RECQL5, ATP-dependent DNA helicase Q5 in Homo sapiens [O94762] (entries 1 to 158 of 316)

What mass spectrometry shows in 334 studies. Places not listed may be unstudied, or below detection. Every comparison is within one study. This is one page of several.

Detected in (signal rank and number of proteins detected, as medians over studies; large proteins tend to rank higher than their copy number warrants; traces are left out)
hESC-derived organoids: no. 560 of 7200 (1 study)
H1792 cells: no. 470 of 2900 (1 study)
gastric cancer cell lines: no. 1000 of 7500 (1 study)
A549-ACE2 cells (Homo sapiens with Severe acute respiratory syndrome-related coronavirus): no. 960 of 5700 (1 study)
WM239A cells: no. 1100 of 7200 (1 study)
rectal cancer: no. 850 of 4000 (1 study)
MelJuSo cells: no. 1200 of 6700 (1 study)
iPSC-derived midbrain progenitor cells: no. 1200 of 6700 (1 study)
LS174T cells: no. 1200 of 6000 (1 study)
VL-17A cells: no. 1300 of 6100 (1 study)
HaCaT cells (Homo sapiens with Human alphaherpesvirus 1): no. 1400 of 5800 (1 study)
OCI-AML3 cells: no. 1400 of 6000 (1 study)
IMR-90 cells: no. 1600 of 7500 (1 study)
colorectal cancer organoids: no. 1500 of 6400 (1 study)
SD-1 cells: no. 1500 of 5700 (1 study)
A-498 cells: no. 1700 of 7400 (1 study)
Jurkat cells: no. 1900 of 7500 (9 studies, middle half 1500 to 4800)
ME-1 cells: no. 1700 of 5800 (1 study)
RC-K8 cells: no. 2000 of 7800 (1 study)
SIG-M5 cells: no. 1800 of 5800 (1 study)
OCI-Ly1 cells: no. 2100 of 7900 (1 study)
Mono-Mac-6 cells: no. 1900 of 6000 (1 study)
HEL92.1.7 cells: no. 1900 of 5800 (1 study)
CD8+ CAR-T cells: no. 2100 of 6400 (1 study)
SET-2 cells: no. 2000 of 5900 (1 study)
ML-2 cells: no. 2000 of 5800 (1 study)
OCI-AML5 cells: no. 2100 of 5900 (1 study)
JJN-3 cells: no. 2500 of 8400 (1 study)
Flp-In T-REx 293 cells: no. 2500 of 8300 (1 study)
Ewing sarcoma cells: no. 2400 of 7300 (1 study)
A549-ACE2 cells: no. 2200 of 6000 (2 studies, 810 to 3500)
SW620 cells: no. 2400 of 7200 (2 studies, 680 to 4100)
PLB-985 cells: no. 2200 of 5900 (1 study)
UT-7 cells: no. 2200 of 5900 (1 study)
Merkel cell carcinoma xenograft tumor (Homo sapiens with Mus musculus): no. 2900 of 11000 (1 study)
KG-1 cells: no. 2200 of 6000 (1 study)
liver spheroids: no. 2200 of 5900 (1 study)
HFFF-TERT fibroblasts (Homo sapiens with human cytomegalovirus): no. 2200 of 5800 (1 study)
A375 cells: no. 2500 of 6900 (4 studies, 390 to 4500)
A549-ACE2 cells (Homo sapiens with Severe acute respiratory syndrome coronavirus 2): no. 2400 of 6000 (2 studies, 920 to 3800)
D283 Med cells: no. 3000 of 9600 (1 study)
EOL-1 cells: no. 2400 of 5900 (1 study)
NB4 cells: no. 2400 of 6000 (1 study)
embryoid bodies: no. 2700 of 7200 (1 study)
KYSE-270 cells: no. 2900 of 8300 (1 study)
KBM-7 cells: no. 2700 of 7500 (1 study)
glioblastoma cells: no. 2300 of 5400 (2 studies, 700 to 3900)
PSN1 cells: no. 3100 of 8900 (1 study)
TEX cells: no. 2700 of 6800 (1 study)
placenta barrier model: no. 2700 of 7000 (1 study)
MM.1S cells: no. 2700 of 7000 (3 studies, 1800 to 3100)
urothelial cells (Homo sapiens with BK polyomavirus): no. 2900 of 7500 (1 study)
KG-1a cells: no. 2500 of 6000 (1 study)
Kasumi-1 cells: no. 2400 of 5000 (2 studies, 1800 to 2900)
renal proximal tubular epithelial cells (Homo sapiens with BK polyomavirus): no. 2900 of 7500 (1 study)
MDA-MB-468 cells: no. 3200 of 8800 (2 studies, 2700 to 3700)
renal proximal tubular epithelial cells: no. 2900 of 7500 (1 study)
valve interstitial cells: no. 3000 of 7600 (1 study)
MM6 cells: no. 2700 of 5900 (1 study)
urothelial cells: no. 3000 of 7500 (1 study)
OCI-AML2 cells: no. 2700 of 6100 (1 study)
iPSC-derived neurons: no. 2600 of 5700 (2 studies, 2600 to 2700)
adrenal gland: no. 2800 of 6300 (1 study)
NCI-H2030 cells: no. 2800 of 6200 (1 study)
BT-20 cells: no. 3300 of 8100 (1 study)
HCT116 cells: no. 3100 of 7100 (10 studies, middle half 2200 to 3600)
1321N1 cells: no. 3900 of 11000 (1 study)
A375R cells: no. 2900 of 5600 (1 study)
Burkitt lymphoma tumor: no. 2700 of 4900 (1 study)
U-937 cells: no. 2900 of 5500 (2 studies, 1700 to 4000)
DAOY cells: no. 3200 of 7000 (1 study)
HepG2 cells: no. 3400 of 7500 (10 studies, middle half 1900 to 4600)
kidney: no. 3100 of 6400 (1 study)
Hep3B2.1-7 cells: no. 3200 of 6600 (1 study)
AsPC-1 cells: no. 3300 of 6700 (1 study)
Huh7 cells (Homo sapiens with SARS coronavirus): no. 3200 of 6500 (1 study)
A549 cells: no. 3500 of 7400 (14 studies, middle half 2800 to 4800)
Flp-In 293 cells: no. 3600 of 7700 (1 study)
peripheral blood leukemia cells: no. 3100 of 5800 (1 study)
NALM-6 cells: no. 3700 of 8100 (1 study)
head and neck squamous cell carcinoma tumor: no. 3900 of 9200 (1 study)
HEK293T cells: no. 3400 of 6800 (16 studies, middle half 2700 to 4600)
PL-21 cells: no. 3100 of 5700 (1 study)
SH-SY5Y cells: no. 3700 of 8000 (10 studies, middle half 1500 to 5100)
embryonic stem cells: no. 3900 of 9000 (3 studies, 2800 to 4800)
prostate cancer cells: no. 3800 of 8400 (2 studies, 1900 to 5800)
NCI-H929 cells: no. 3900 of 8500 (1 study)
Huh7 cells (Homo sapiens with MERS coronavirus): no. 3500 of 6900 (1 study)
U2OS cells: no. 3600 of 7500 (6 studies, 1800 to 6200)
retinal pigment epithelium: no. 3600 of 7100 (1 study)
mesenchymal stem cells: no. 3500 of 6900 (2 studies, 3400 to 3700)
KM12 cells: no. 3200 of 5500 (2 studies, 2200 to 4200)
LS180 cells: no. 4500 of 11000 (1 study)
MOLT-4 cells: no. 3200 of 5600 (2 studies, 2900 to 3500)
T47D cells: no. 3600 of 6900 (1 study)
MIA PaCa-2 cells: no. 3400 of 6100 (3 studies, 3000 to 4500)
HEK293 Flp-In cells: no. 4000 of 8400 (1 study)
A549 cells (Homo sapiens with Influenza A virus): no. 4100 of 8800 (2 studies, 2200 to 6000)
MD55A3 cells: no. 3800 of 7700 (1 study)
MCF-7 cells: no. 3700 of 7200 (13 studies, middle half 2300 to 4600)
Panc 10.05 cells: no. 3200 of 5500 (1 study)
SK-MEL-28 cells: no. 4600 of 11000 (1 study)
MOLM-13 cells: no. 3900 of 7600 (2 studies, 2200 to 5500)
foreskin fibroblasts: no. 3800 of 7200 (1 study)
K562 cells: no. 3800 of 7400 (12 studies, middle half 2900 to 4400)
SNU-C5 cells (Homo sapiens with Escherichia coli): no. 4300 of 9100 (1 study)
NCI-H1568 cells: no. 3800 of 7200 (1 study)
RPMI-8226 cells: no. 3500 of 6200 (2 studies, 2500 to 4500)
LP-1 cells: no. 4100 of 8100 (1 study)
RCC4 cells: no. 3600 of 6300 (1 study)
MFM223 and MDA-MB-231 cells: no. 3800 of 6900 (1 study)
HEK293 cells: no. 3900 of 7100 (28 studies, middle half 2700 to 4700)
U251 cells: no. 3800 of 6600 (2 studies, 2600 to 4900)
SNU-C5 cells: no. 4100 of 8000 (1 study)
A549 cells (Homo sapiens with Simian adenovirus Y25 with Severe acute respiratory syndrome coronavirus 2): no. 3700 of 6400 (1 study)
HT-1080 cells: no. 4300 of 8500 (2 studies, 4200 to 4400)
iPSC-derived macrophages: no. 4400 of 9100 (1 study)
MEL202 R625G-DEG cells: no. 4100 of 7900 (1 study)
Calu-3 cells (Homo sapiens with Severe acute respiratory syndrome coronavirus 2): no. 4000 of 7400 (1 study)
HMy2.C1R cells: no. 4100 of 7700 (1 study)
LM2 cells: no. 4000 of 7400 (1 study)
SNU-423 cells: no. 3800 of 6600 (1 study)
cholangiocytes: no. 4100 of 7500 (1 study)
bone marrow plasma cells: no. 3600 of 5900 (1 study)
293T cells: no. 4100 of 7600 (1 study)
293T cells (Homo sapiens with Severe acute respiratory syndrome coronavirus 2): no. 4100 of 7600 (1 study)
HFFF-TERT fibroblasts (Homo sapiens with Human betaherpesvirus 5): no. 4000 of 7000 (2 studies, 3900 to 4100)
HFFF2 cells (Homo sapiens with Human betaherpesvirus 5): no. 3900 of 6800 (1 study)
OPM-2 cells: no. 4300 of 8100 (1 study)
MCF7 and T47D cells: no. 4100 of 7400 (1 study)
HMC3 cells: no. 4300 of 8100 (2 studies, 3800 to 4800)
esophagus: no. 3700 of 6000 (1 study)
N/TERT-1 keratinocytes: no. 4000 of 6900 (1 study)
RKO cells: no. 4100 of 7100 (2 studies, 3400 to 4700)
2-cell embryo: no. 3800 of 6100 (1 study)
mesangial cells: no. 4000 of 6800 (1 study)
SW1990 cells: no. 4100 of 7000 (1 study)
HL-60 cells: no. 3700 of 5900 (1 study)
HT-29 cells: no. 4200 of 7500 (3 studies, 1500 to 6300)
CD34+ hematopoietic stem/progenitor cells: no. 4100 of 7000 (1 study)
MDA-MB-231 cells: no. 4600 of 8500 (6 studies, 3100 to 6500)
EA.hy926 cells: no. 4400 of 7900 (2 studies, 4100 to 4700)
ovarian tumor: no. 4200 of 7300 (1 study)
Huh7 cells: no. 4300 of 7500 (6 studies, 1200 to 5100)
DKFZ-BT40 cells: no. 3700 of 5600 (1 study)
SUM159PT cells: no. 4100 of 6800 (2 studies, 3600 to 4600)
OE33 cells: no. 3700 of 5500 (1 study)
induced pluripotent stem cells: no. 4400 of 7800 (9 studies, middle half 2800 to 4700)
skin: no. 3700 of 5400 (1 study)
lymphoma cell lines: no. 4800 of 9100 (1 study)
T-REx-293 cells: no. 4800 of 8900 (1 study)
SKOV3-IP1 cells: no. 4000 of 6300 (1 study)
Ramos cells: no. 4200 of 6700 (2 studies, 3900 to 4400)
pancreatic cancer cells: no. 4300 of 7000 (2 studies, 3500 to 5000)
T-ALL cells: no. 4400 of 7500 (1 study)
H441 cells: no. 4500 of 7700 (2 studies, 4500 to 4600)
SW480 cells: no. 4400 of 7400 (6 studies, 2200 to 5600)
Huh7 cells (Homo sapiens with Severe acute respiratory syndrome coronavirus 2): no. 4500 of 7600 (1 study)